Title: Vxn – Vexin, Mus musculus

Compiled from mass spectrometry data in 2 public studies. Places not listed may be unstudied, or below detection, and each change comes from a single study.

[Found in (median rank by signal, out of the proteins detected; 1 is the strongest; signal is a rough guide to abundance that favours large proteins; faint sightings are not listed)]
cerebral cortex [rank 5900 of 8600 (1 study)]

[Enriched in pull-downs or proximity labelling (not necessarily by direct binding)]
PSD95 intrabody-TurboID vs control TurboID, wild-type mice, 1 month [biotinylated proteins captured from hippocampal CA1 pyramidal neurons of mice]: 2.4× (n=4)
PSD95 intrabody-TurboID vs control TurboID, wild-type mice, 6 months [biotinylated proteins captured from hippocampal CA1 pyramidal neurons of mice]: 3.1× (n=4)
PSD95 intrabody-TurboID vs control TurboID, AppNL-G-F mice, 6 months [biotinylated proteins captured from hippocampal CA1 pyramidal neurons of mice]: 2.5× (n=4)
PSD95-TurboID in stratum oriens vs control TurboID [biotinylated proteins captured from hippocampal CA1 of mice]: 3.6× (n=4); this study has 2 more such comparisons